Activating signal cointegrator 1 complex subunit 3 (ASCC3), Chlorocebus sabaeus

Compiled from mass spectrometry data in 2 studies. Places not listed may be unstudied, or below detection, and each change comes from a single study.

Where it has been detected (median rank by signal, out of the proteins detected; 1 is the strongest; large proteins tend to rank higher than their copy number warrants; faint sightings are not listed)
COS-7 cells; #4000 of 7900 (1 study)
Vero E6 cells (Chlorocebus sabaeus with Severe acute respiratory syndrome coronavirus 2); #4100 of 6100 (1 study)
Vero E6 cells; #4300 of 6100 (1 study)